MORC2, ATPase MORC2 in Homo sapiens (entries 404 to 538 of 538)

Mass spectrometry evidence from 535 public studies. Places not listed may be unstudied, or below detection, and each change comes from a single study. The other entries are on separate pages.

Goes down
- heat shock (2 h recovery) vs mock shock [NP-40-soluble proteins of human K562 cells]: 1.5-fold (n=3)
- heat shock (3 h recovery) vs mock shock [NP-40-soluble proteins of human K562 cells]: 1.5-fold (n=3)
- 10 nM R1881 vs ethanol vehicle [human LNCaP cells grown in charcoal-stripped serum medium]: 1.5-fold (n=3)
- co-culture with neural progenitor cells vs spheroids alone [human MCF-7 breast cancer cells FACS-sorted from 3D spheroids]: 1.4-fold (n=4)
- long-term estrogen-deprived (LTED) cells in their own estrogen-free medium vs parental cells in normal medium [human MCF7 breast cancer cells]: 1.6-fold (n=3)
- palbociclib (7 days) vs DMSO, in serum-containing medium [human MDA-MB-231 breast cancer cells]: 1.9-fold (n=2)
- palbociclib (7 days) vs DMSO, serum-free medium for the last 24 h [human MDA-MB-231 breast cancer cells]: 1.7-fold (n=3)
- radioresistant vs parental (radiosensitive) [human MDA-MB-231 triple-negative breast cancer cells]: 3-fold (n=3)
- ZNF217 knockout vs wild type [human RC-K8 lymphoma cell clones]: 1.5-fold (n=4)
- day 8 vs day 0 of neuronal induction, 2D culture [human ReNcell neural stem cells differentiated into neurons]: 1.5-fold (n=2)
- day 18 vs day 0 of neuronal induction, 2D culture [human ReNcell neural stem cells differentiated into neurons]: 1.6-fold (n=2)
- day 3 vs day 0 of neuronal induction, 3D culture [human ReNcell neural stem cells differentiated into neurons]: 1.5-fold (n=2)
- day 8 vs day 0 of neuronal induction, 3D culture [human ReNcell neural stem cells differentiated into neurons]: 1.3-fold (n=2)
- day 18 vs day 0 of neuronal induction, 3D culture [human ReNcell neural stem cells differentiated into neurons]: 1.3-fold (n=2)
- palbociclib alone (enlarged) vs palbociclib plus Torin1 for 6 days [human RPE1 cells arrested in G1 with palbociclib]: 1.5-fold (n=3)
- FT671 vs DMSO, undifferentiated [human SH-SY5Y neuroblastoma cells]: 1.9-fold (n=3)
- differentiation for 10 days vs undifferentiated, wild type [human SH-SY5Y neuroblastoma cells]: 1.5-fold (n=3)
- 2% DMSO vs N2B27 medium without DMSO [human naive pluripotent stem cells differentiated in 2D culture toward trophectoderm]: 1.8-fold
- H2O2 (60 min) vs untreated [chromatin fraction of human U2OS cells]: 1.5-fold (n=4)
- reconditioning with whole blood vs decellularized [tissue-engineered human veins]: 1.7-fold (n=15)
- aging vs control [human WI-38 fibroblast cells]: 1.7-fold

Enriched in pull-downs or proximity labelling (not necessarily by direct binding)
- EED pull-down vs IgG control, cycling cells [anti-EED pull-downs from human fibroblasts vs anti-IgG pull-downs from human fibroblasts]: 780-fold (n=3)
- BirA*-ARGLU1 pull-down vs BirA* alone, both vehicle-treated [BioID streptavidin pull-downs of BirA*-ARGLU1 from human Flp-In T-REx 293 cells vs streptavidin pull-downs of BirA* control from human Flp-In T-REx 293 cells]: 47-fold (n=2)
- BirA*-METTL3 (N-terminal) pull-down vs NLS-BirA* [streptavidin BioID pull-downs from human HEK293 T-REx Flp-In cells]: 2.3-fold (n=4)
- STG-p62 pull-down vs p62 knockout pull-down [GFP-Trap pull-downs from the cytosolic fraction of human Hap1 cells]: 2.5-fold (n=3)
- SRBD1-HA pull-down vs parental cells without HA tag [anti-HA pull-downs from formaldehyde-crosslinked human HAP1 cells]: 3-fold (n=4)
- EHMT2-BirA*Flag pull-down vs BirA*Flag alone [streptavidin pull-downs from human HEK293 cells]: 24-fold (n=3)
- BirA*Flag-tLT330 pull-down vs BirA*Flag alone [streptavidin pull-downs from human HEK293 cells]: 3.2-fold (n=3)
- tLT330-BirA*Flag pull-down vs BirA*Flag alone [streptavidin pull-downs from human HEK293 cells]: 3.4-fold (n=3)
- organic solvent extraction followed by Ti4+-IMAC capture vs total cell lysate [human 293T cells]: quantified only in Ti4+-IMAC capture (n=3)
- ZBTB11-GFP pull-down vs GFP alone [anti-GFP chromatin pull-downs from human HEK293T cells with doxycycline-induced GFP-tagged protein]: quantified only in ZBTB11-GFP (n=2)
- ZBTB7A-GFP pull-down vs GFP alone [anti-GFP chromatin pull-downs from human HEK293T cells with doxycycline-induced GFP-tagged protein]: quantified only in ZBTB7A-GFP (n=2)
- anti-TOPBP1 pull-down vs control IgG pull-down [anti-TOPBP1 or control IgG pull-downs from human HEK293TN cells]: quantified only in TOPBP1 IP (n=9)
- anti-PCGF6 pull-down vs rabbit IgG, DMSO-treated cells [RIME pull-downs from human OCI-Ly7 lymphoma cells]: quantified only in PCGF6 DMSO (n=4)
- TurboID-TRIM52 pull-down vs TurboID-EGFP pull-down, both with epoxomicin [streptavidin pull-downs of biotinylated proteins from human RKO cells expressing TurboID-TRIM52 vs streptavidin pull-downs of biotinylated proteins from human RKO cells expressing TurboID-EGFP]: quantified only in TRIM52 epoxomicin (n=3)
- anti-TBC1D4 pull-down (basal) vs control IgG [anti-TBC1D4 immunoprecipitates from human skeletal muscle]: quantified only in Basal (n=4)
- anti-TBC1D4 pull-down (insulin-stimulated) vs control IgG [anti-TBC1D4 immunoprecipitates from human skeletal muscle]: quantified only in Insulin (n=4)
- anti-SUMO2/3 IP vs control IgG IP, in wild-type cells [immunoprecipitates from human U2OS cells]: quantified only in WT SUMO2/3 IP (n=3)
- TurboID-TAp53β pull-down vs TurboID alone [streptavidin pull-downs from human U2OS Flp-In T-REx cells expressing TurboID fusions, induced with tetracycline for 24 h]: quantified only in TAp53β (n=3)
- TurboID-Δ133p53β pull-down vs TurboID alone [streptavidin pull-downs from human U2OS Flp-In T-REx cells expressing TurboID fusions, induced with tetracycline for 24 h]: quantified only in Δ133p53β (n=3)
- TurboID-Δ40p53α pull-down vs TurboID alone [streptavidin pull-downs from human U2OS Flp-In T-REx cells expressing TurboID fusions, induced with tetracycline for 24 h]: quantified only in Δ40p53α (n=3)
- SUMO2/3 pull-down vs IgG control pull-down, vehicle-treated [RIME chromatin pull-downs from human VCaP cells]: quantified only in SUMO DMSO vehicle (n=3)

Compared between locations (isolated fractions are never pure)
- nucleus vs cytosol, resting cells [Homo sapiens CD4+ T cells]: 3.7-fold higher (n=3)
- cortical plate vs ventricular zone [microdissected layers of human developing neocortex]: 2.6-fold higher (n=4, technical repeats)
- nucleus vs cytoplasm in mock-infected cells [Homo sapiens cultured cells]: 4.1-fold higher (n=4)
- fibroblasts vs iPSCs [Homo sapiens]: 2.5-fold lower (n=3)
- foreskin fibroblasts vs H9 embryonic stem cells [Homo sapiens]: 1.6-fold lower (n=3)
- foreskin fibroblasts vs HS980 embryonic stem cells [Homo sapiens]: 1.9-fold lower (n=3)
- nuclear fraction vs cytoplasmic fraction [Homo sapiens HEK293F cells]: 6.4-fold higher (n=4)
- microsomes vs cell lysate [human HEK293T cells expressing cleavable epitope-tagged REEP5]: 1.6-fold lower (n=3)
- HLE cells vs PH5CH hepatocytes [Homo sapiens]: 2.2-fold lower (n=3)
- HT-29 cells vs iPSCs [Homo sapiens]: 1.6-fold lower (n=3)
- HUVECs vs iPSCs [Homo sapiens]: 5.8-fold lower (n=3)
- hiPS cells vs HEK293 cells, both carrying inducible KRAB-dCas9 [Homo sapiens]: 2.4-fold higher (n=3)
- neurites vs somata, wild-type ZNF804A [Homo sapiens iPSC-derived cortical neurons]: 1.6-fold lower (n=5)
- nucleus vs whole cell input [human neural stem cells]: 3-fold higher (n=4)
- nucleus vs cytosol [human neural stem cells]: 3.6-fold higher (n=4)
- hSYN1::dTomato+ neurons vs SOX2::EGFP+ progenitors at day 40 [Homo sapiens]: 1.5-fold higher (n=3)
- RKO cells vs iPSCs [Homo sapiens]: 2.4-fold lower (n=3)

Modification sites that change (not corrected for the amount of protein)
- K273 acetylation (Q9Y6X9): MS-275 (3 µM, 24 h) vs untreated [human HAP1 cells]: 1.3-fold higher (n=3)
- S615 phosphorylation (Q9Y6X9): Salmonella infection for 2 h vs 30 min [human HCT116 cells]: 1.6-fold higher (n=3)
- S615 phosphorylation (Q9Y6X9): DYRK1B-SFB overexpression (doxycycline, 36 h) vs DYRK1B control line [human RPE1 epithelial cells]: 1.4-fold higher (n=2)
- S615 phosphorylation (Q9Y6X9): 2 µM rosiglitazone vs solvent control [differentiated human SGBS adipocytes at day 12]: 1.6-fold higher (n=4)
- S696 phosphorylation (Q9Y6X9): 30 min anti-IgM stimulation vs unstimulated, both with DMSO solvent [human BL-2 Burkitt lymphoma cells]: 1.7-fold higher (n=2)
- S696 phosphorylation (Q9Y6X9): 10% serum (10 min) vs untreated [human cardiac myocytes (HCM) in culture]: 3.7-fold higher (n=4)
- S696 phosphorylation (Q9Y6X9): 10% serum (10 min) vs untreated [human DLD-1 cells]: 1.8-fold higher (n=4)
- S696 phosphorylation (Q9Y6X9): Salmonella infection for 2 h vs 30 min [human HCT116 cells]: 1.6-fold lower (n=3)
- S696 phosphorylation (Q9Y6X9): FGF4 (1 h) vs untreated [human MCF-7 breast cancer cells]: 4.1-fold higher (n=3)
- S696 phosphorylation (Q9Y6X9): SCF (8 min) vs untreated [human skin-derived mast cells cultured from skin]: quantified only in SCF 8 min (n=3)
- S696 phosphorylation (Q9Y6X9): 4 days vs 0 min of differentiation [human pluripotent stem cells differentiating into cerebral organoids]: 1.4-fold lower (n=4)
- S696 phosphorylation (Q9Y6X9): 8 days vs 0 min of differentiation [human pluripotent stem cells differentiating into cerebral organoids]: 1.4-fold lower (n=4)
- S725 phosphorylation (Q9Y6X9): CT45 siRNA vs control siRNA, untreated [human 59M ovarian cancer cells]: 2.6-fold higher (n=4)
- S725 phosphorylation (Q9Y6X9): orthochromatic stage vs polychromatophilic stage [FACS-sorted erythroid cells from in vitro differentiation of human CD34+ hematopoietic stem and progenitor cells]: 5-fold lower (n=4)
- S725 phosphorylation (Q9Y6X9): MRTX1257 (24 h) vs DMSO [human NCI-H358 lung cancer cells]: 2.5-fold lower (n=4)
- S725 phosphorylation (Q9Y6X9): MRTX1257 (24 h) vs DMSO [human MIA PaCa-2 pancreatic cancer cells]: 2.5-fold lower (n=4)
- S725 phosphorylation (Q9Y6X9): 18 nM carfilzomib (24 h) vs DMSO [human MM.1S multiple myeloma cells]: 4.1-fold lower (n=3)
- S725 phosphorylation (Q9Y6X9): cisplatin for 24 h vs untreated, V5 control cells [human OVCAR5 ovarian cancer cells]: 6.6-fold lower (n=4)
- S725 phosphorylation (Q9Y6X9): cisplatin for 24 h vs untreated, V5-CT45 cells [human OVCAR5 ovarian cancer cells]: 12-fold lower (n=4)
- S725 phosphorylation (Q9Y6X9): copanlisib (24 h) vs vehicle control (24 h) [human pancreatic ductal adenocarcinoma cells]: 2.2-fold lower (n=3)
- S725 phosphorylation (Q9Y6X9): copanlisib plus subasumstat (24 h) vs vehicle control (24 h) [human pancreatic ductal adenocarcinoma cells]: 1.8-fold lower (n=3)
- S725 phosphorylation (Q9Y6X9): USP7 inhibitor (4 h) vs untreated [human retinal pigment epithelial cells]: 1.4-fold lower (n=2)
- S725 phosphorylation (Q9Y6X9): 8 days vs 0 min of differentiation [human pluripotent stem cells differentiating into cerebral organoids]: 2-fold lower (n=4)
- S725 phosphorylation (Q9Y6X9): MRTX1257 (24 h) vs DMSO [human SW837 colorectal cancer cells]: 1.6-fold lower (n=4)
- S730 phosphorylation (Q9Y6X9): CT45 siRNA vs control siRNA, untreated [human 59M ovarian cancer cells]: 2.6-fold higher (n=4)
- S730 phosphorylation (Q9Y6X9): 30 min anti-IgM stimulation vs unstimulated, both with DMSO solvent [human BL-2 Burkitt lymphoma cells]: 1.9-fold higher (n=2)
- S730 phosphorylation (Q9Y6X9): orthochromatic stage vs polychromatophilic stage [FACS-sorted erythroid cells from in vitro differentiation of human CD34+ hematopoietic stem and progenitor cells]: 4.1-fold lower (n=4)
- S730 phosphorylation (Q9Y6X9): cisplatin for 24 h vs untreated, V5-CT45 cells [human OVCAR5 ovarian cancer cells]: 2.2-fold higher (n=4)
- S730 phosphorylation (Q9Y6X9): copanlisib (24 h) vs vehicle control (24 h) [human pancreatic ductal adenocarcinoma cells]: 1.7-fold lower (n=3)
- S739 phosphorylation (Q9Y6X9): SARS-CoV-2 infection (24 h) vs mock [human A549-ACE2 cells]: 16-fold higher (n=3)
- S739 phosphorylation (Q9Y6X9): 30 min anti-IgM stimulation vs unstimulated, both with DMSO solvent [human BL-2 Burkitt lymphoma cells]: 4.3-fold higher (n=2)
- S739 phosphorylation (Q9Y6X9): activation for 15 min vs unstimulated [human Jurkat T cells]: 6.9-fold higher (n=3)
- S739 phosphorylation (Q9Y6X9): activation for 6 h vs unstimulated [human Jurkat T cells]: 5-fold higher (n=3)
- S739 phosphorylation (Q9Y6X9): activation for 18 h vs unstimulated [human Jurkat T cells]: 3.5-fold higher (n=3)
- S739 phosphorylation (Q9Y6X9): EGF 5 nM (10 min) vs unstimulated in parental cells [human MCF7 breast cancer cells]: 25-fold higher (n=3)
- S739 phosphorylation (Q9Y6X9): cisplatin for 24 h vs untreated, V5 control cells [human OVCAR5 ovarian cancer cells]: quantified only in V5 cisplatin 24h (n=4)
- S739 phosphorylation (Q9Y6X9): cisplatin for 24 h vs untreated, V5-CT45 cells [human OVCAR5 ovarian cancer cells]: quantified only in CT45 cisplatin 24h (n=4)
- S739 phosphorylation (Q9Y6X9): vvDD-IL2 vaccinia virus infection vs mock [human PANC-1 pancreatic carcinoma cells]: 3.3-fold higher (n=4)
- S739 phosphorylation (Q9Y6X9): kinase-dead DYRK1A(K188R)-SFB vs wild-type DYRK1A-SFB overexpression [human RPE-1 retinal pigment epithelial cells]: 2.7-fold higher (n=4)
- S739 phosphorylation (Q9Y6X9): hypoxia and glucose deprivation vs normoxia and glucose-replete [human T24 bladder cancer cells]: 2.8-fold lower (n=3)
- S739 and/or S743 phosphorylation (Q9Y6X9): monkeypox virus infection (12 h) vs mock [human foreskin fibroblast HFF-1 cells]: 4.8-fold higher (n=5)
- S739 and/or S743 phosphorylation (Q9Y6X9): monkeypox virus infection (24 h) vs mock [human foreskin fibroblast HFF-1 cells]: 1.8-fold higher (n=5)
- S739 and/or S743 phosphorylation (Q9Y6X9): BDNF for 10 min vs unstimulated [human SH-SY5Y neuroblastoma cells stably expressing TrkB]: 3.6-fold higher (n=3)
- S739 and/or S743 phosphorylation (Q9Y6X9): BDNF for 45 min vs unstimulated [human SH-SY5Y neuroblastoma cells stably expressing TrkB]: 4.9-fold higher (n=3)
- S739 and/or S743 phosphorylation (Q9Y6X9): 1Ins analog (10 nM, 15 min) vs unstimulated [human SH-SY5Y neuroblastoma cells, serum-starved for 4 h]: 1.9-fold higher (n=6)
- S743 phosphorylation (Q9Y6X9): SARS-CoV-2 infection (24 h) vs mock [human A549-ACE2 cells]: 6-fold higher (n=3)
- S743 phosphorylation (Q9Y6X9): 30 min anti-IgM stimulation vs unstimulated, both with DMSO solvent [human BL-2 Burkitt lymphoma cells]: 1.4-fold higher (n=2)
- S743 phosphorylation (Q9Y6X9): Salmonella infection (2 h) vs uninfected [human HCT116 cells]: 1.5-fold higher (n=3)
- S743 phosphorylation (Q9Y6X9): Salmonella infection for 2 h vs 30 min [human HCT116 cells]: 1.7-fold higher (n=3)
- S743 phosphorylation (Q9Y6X9): FGF4 (1 h) vs untreated [human MCF-7 breast cancer cells]: 2.9-fold higher (n=3)
- S743 phosphorylation (Q9Y6X9): cisplatin for 24 h vs untreated, V5 control cells [human OVCAR5 ovarian cancer cells]: 2.7-fold higher (n=4)
- S743 phosphorylation (Q9Y6X9): cisplatin for 24 h vs untreated, V5-CT45 cells [human OVCAR5 ovarian cancer cells]: 3.4-fold higher (n=4)
- S743 phosphorylation (Q9Y6X9): okadaic acid vs untreated [human retinal pigment epithelial cells]: 1.5-fold lower (n=3)
- S743 phosphorylation (Q9Y6X9): 8 days vs 0 min of differentiation [human pluripotent stem cells differentiating into cerebral organoids]: 1.4-fold lower (n=4)
- S777 phosphorylation (Q9Y6X9): cisplatin for 24 h vs untreated, V5 control cells [human OVCAR5 ovarian cancer cells]: 2.9-fold higher (n=4)
- S777 phosphorylation (Q9Y6X9): cisplatin for 24 h vs untreated, V5-CT45 cells [human OVCAR5 ovarian cancer cells]: 6.8-fold higher (n=4)
- S777 phosphorylation (Q9Y6X9): DYRK1B-SFB overexpression (doxycycline, 36 h) vs DYRK1B control line [human RPE1 epithelial cells]: 1.5-fold lower (n=2)
- S777 phosphorylation (Q9Y6X9): MRTX1257 (24 h) vs DMSO [human SW837 colorectal cancer cells]: 1.6-fold higher (n=4)
- S777 phosphorylation (Q9Y6X9): MRTX1257 (72 h) vs DMSO [human SW837 colorectal cancer cells]: 1.8-fold higher (n=4)
- S777 and/or S779 phosphorylation (Q9Y6X9): LB-100 (4 µM, 12 h) vs untreated [human SW-480 colorectal adenocarcinoma cells]: 1.7-fold lower (n=4)
- S779 phosphorylation (Q9Y6X9): cisplatin for 24 h vs untreated, V5 control cells [human OVCAR5 ovarian cancer cells]: 3.1-fold higher (n=4)
- S779 phosphorylation (Q9Y6X9): cisplatin for 24 h vs untreated, V5-CT45 cells [human OVCAR5 ovarian cancer cells]: 6.1-fold higher (n=4)
- S779 phosphorylation (Q9Y6X9): MRTX1257 (24 h) vs DMSO [human SW837 colorectal cancer cells]: 1.4-fold higher (n=4)
- S856 phosphorylation (Q9Y6X9): differentiated adipocytes (solvent) vs preadipocytes [differentiated human SGBS adipocytes at day 12 vs human SGBS preadipocytes]: quantified only in solvent (n=4)
- S856 phosphorylation (Q9Y6X9): additional 10% serum (10 min) vs untreated [human SU-DHL-4 cells]: 4.9-fold higher (n=4)
- T582 phosphorylation (Q9Y6X9): vvDD-IL2 vaccinia virus infection vs mock [human PANC-1 pancreatic carcinoma cells]: 1.4-fold lower (n=4)
- T717 phosphorylation (Q9Y6X9): 10% serum (10 min) vs untreated [human DLD-1 cells]: 2.2-fold higher (n=4)
- T723 phosphorylation (Q9Y6X9): 500 nM HSND80 (24 h) vs DMSO [human MDA-MB-231 breast cancer cells]: 2-fold lower (n=4)
- T733 phosphorylation (Q9Y6X9): 30 min anti-IgM stimulation vs unstimulated, both with DMSO solvent [human BL-2 Burkitt lymphoma cells]: 2.4-fold lower (n=2)
- T733 phosphorylation (Q9Y6X9): MRTX1257 (24 h) vs DMSO [human NCI-H358 lung cancer cells]: 1.8-fold lower (n=4)
- T733 phosphorylation (Q9Y6X9): 4 days vs 0 min of differentiation [human pluripotent stem cells differentiating into cerebral organoids]: 1.5-fold lower (n=4)
- T733 phosphorylation (Q9Y6X9): 8 days vs 0 min of differentiation [human pluripotent stem cells differentiating into cerebral organoids]: 1.6-fold lower (n=4)
- T733 phosphorylation (Q9Y6X9): LB-100 (4 µM, 12 h) vs untreated [human SW-480 colorectal adenocarcinoma cells]: 2.9-fold higher (n=4)
- T733 phosphorylation (Q9Y6X9): MRTX1257 (72 h) vs DMSO [human SW837 colorectal cancer cells]: 1.4-fold lower (n=4)
- T733 phosphorylation (Q9Y6X9): ionizing irradiation vs untreated, RNA-Bee lysis [human U2OS osteosarcoma cells]: 1.8-fold lower (n=3)
- T864 phosphorylation (Q9Y6X9): additional 10% serum (10 min) vs untreated [human SU-DHL-4 cells]: 17-fold higher (n=4)